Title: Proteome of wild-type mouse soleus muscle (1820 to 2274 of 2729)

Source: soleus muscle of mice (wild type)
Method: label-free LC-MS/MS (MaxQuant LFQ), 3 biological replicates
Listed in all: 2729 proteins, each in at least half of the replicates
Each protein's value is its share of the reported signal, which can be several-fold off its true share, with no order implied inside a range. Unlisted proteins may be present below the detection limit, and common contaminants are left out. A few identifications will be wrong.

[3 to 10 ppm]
2310061I04Rik
2700097O09Rik
Abcb1a/Abcb1b
Abcd3
Abcf1
Abhd5
Abracl
Acad8
Acot1
Acsl3
Actn1
Actr3
Adck1
Add1
Afg1l
Ahcyl1/Ahcyl2
Aip
Alox12
Alpk3
Alyref2/Alyref
Ambp
Ank1
Ank3
Anp32e
Ap1m1
Ap2a1
Ap2s1
Apcs
Apoc3
Apod
Arl1
Arl3
Arl8a
Arpc1a
Art1
Aspscr1
Atg7
Atl3
Atp1b4
Atp6v1d
Atp6v1f
Auh
Aup1
Bicd2
Bles03
Brox
Btf3l4
Bzw1
C7
C8a
C8b
Ca4
Cacnb3
Cacybp
Cald1
Camk1
Camk2d
Capg
Cars2
Cbfb
Cbx1
Cbx3
Ccdc43
Ccdc51
Ccdc91
Cd300lg
Cd34
Cd38
Cd47
Cd9
Cep135
Cfh
Cfi
Cirbp
Cisd2
Cisd3
Clec3b
Cnn1
Coa3
Col4a1
Col4a2
Copb2
Copz1
Coro7
Cotl1
Cpq
Cr1l
Cradd
Crppa
Cryl1
Crym
Cyp27a1
Dbnl
Dcaf11
Dctpp1
Ddost
Dguok
Dhodh
Dhrs1
Dmac2l
Dnajc19
Dnajc5
Dnm2
Dohh
Dpp7
Dpy30
Drg2
Dtna
Dusp23
Dusp28
Dynll1
Dynlt1
Dynlt3
Ears2
Efemp1
Eif2b1
Eif2b2
Eif2b3
Eif2b5
Eif2s2
Eif4e3
Endog
Enpp4
Ensa
Entpd2
Epn1
Erh
Erp29
F12
Fars2
Farsa
Fau
Fcgbpl1
Fgf1
Fitm1
Fkbp2
Fkbp5
Flot2
Fmc1
Fn3k
Fn3krp
Fntb
Fsd2
Fundc1
Gabarap/Gabarapl1
Gadd45gip1
Galk2
Galm
Galt
Gatb
Gbp2
Ghitm
Gm20441
Gng11
Gpc1
Gpld1
H1-4
H2-D1
H2-K1
Hdac2
Hgs
Hmgcs2
Hnrnpa0
Hnrnpul1
Hsdl1
Hspa12b
Hspa4l
Ighv5-12
Ighv5-6
Ighv7-2
Igkv1-133
Igkv12-41
Igkv6-17
Igkv9-124
Iglc2/Iglc3
Il1rap
Ilf2
Ilk
Inpp5a
Isca1
Ivns1abp
Jchain
Jpt1
Klkb1
Kpna1
Lactb
Lars2
Ldah
Ldhd
Lgmn
Lin7c
Lman1
Lman2
Lnpk
Lsm8
Lsmem1
Lvrn
Ly6c1/Ly6c2
Lyrm7
Lyrm9
Map1lc3b
Map4k4
Map7d1
Mars2
Mcam
Metap1d
Mettl21c
Mfap2
Mff
Mgst1
Minpp1
Mknk1
Mob2
Mob4
Mrpl11
Mrpl13
Mrpl14
Mrpl17
Mrpl19
Mrpl22
Mrpl30
Mrpl38
Mrpl40
Mrpl41
Mrpl43
Mrpl46
Mrpl47
Mrpl48
Mrpl49
Mrpl50
Mrps16
Mrps34
Mrps5
Mrps9
Mtatp6
Mtfp1
Mtif2
Mtrr
Myh9
Myl10
Myl12b
Naa10
Nck1
Ndufaf2
Ndufaf3
Nefh
Nefm
Ngly1
Nherf2
Niban1
Nisch
Nt5c
Nudt19
Nudt4/Nudt11/Nudt10
Nudt8
Oga
Ogfr
P01801 (Ig heavy chain V-III region J606)
P01843 (Ig lambda-1 chain C region)
Pacsin2
Paip1
Pakap
Paox
Parp3
Parva
Pcbd2
Pck2
Pdap1
Pdcd10
Pdcl3
Pdxdc1
Pecam1
Pfdn4
Pfkp
Pgam5
Pgm2
Pgm2l1
Pin4
Pithd1
Plg
Pnpo
Pnpt1
Ppcs
Ppic
Ppip5k1
Ppp1r14b
Ppp2r5e
Pptc7
Prkcq
Prkn
Prmt7
Prob1
Prpf19
Prpsap2
Psme4
Psmg3
Psph
Purb
Pyurf
Rab12
Rab3d
Rab8a
Rangap1
Rbfox2/Rbfox1
Rbmxl1
Rbp1
Rbp7
Rbx1
Rcan1
Rilpl1
Rimoc1
Rnase4
Rnf114
Rngtt
Rnmt
Rpe
Rpl10a
Rpl12
Rpl13
Rpl17
Rpl21
Rpl22
Rpl23a
Rpl26
Rpl27
Rpl27a
Rpl30
Rpl35
Rpl37a
Rpl5
Rpl7a
Rps20
Rps27
Rps28
Rps29
Rps6kb2
RtcA
Rwdd1
S100a13
S100b
Sarnp
Scamp1
Scarb2
Scfd1
Scyl2
Sdhaf2
Sec23ip
Selenop
Selenow
Senp8
Sephs2
Serbp1
Serpina10
Serpinb8
Serpinf1
Sh3glb2
Shmt1
Skic8
Slc12a2
Slc25a35
Slc44a2
Slk
Smim20
Smpdl3a
Smtn
Snap23
Snrpb/Snrpn
Snrpd3
Snrpg
Snx6
Speg
Sptb
Srm
Srsf3
Ssr4
Stam
Stk38
Stk38l
Stub1
Stx4
Sumo1
Svil
Syap1
Syne1
Tapt1
Tbl1x
Tbrg4
Tgm2
Tha1
Thy1
Timm10b
Timm21
Timm50
Tmed4
Tmem109
Tmem11
Tmem126a
Tmem143
Tmem186
Tmem256
Tmem43
Tmem70
Tmod1
Tmod4
Tmpo
Tmx4
Tnpo1
Tnpo3
Tnxb
Tor1b
Tpd52l1
Tpm4
Tppp
Tpr
Trdn
Trim55
Tsc22d1
Tsg101
Tstd3
Ttc19
Tubb2a
Tubb6
Ubap2l
Ube2g1
Ube2r2
Ube2z
Ubl4a
Ubqln2
Ubtf
Upf1
Urod
Usp13
Vcan
Vps13c
Vti1b
Wbp2
Wdfy1
Xirp2
Ybx2
Zbtb8os

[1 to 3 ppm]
Acsm5
Cd151
Cyth1
Edc4
Gale
Gnaq
Grcc10
Mapda
Mtr
Phgdh
Plxdc2
Rpl13a
Rpl24
Rrm2b
Tkfc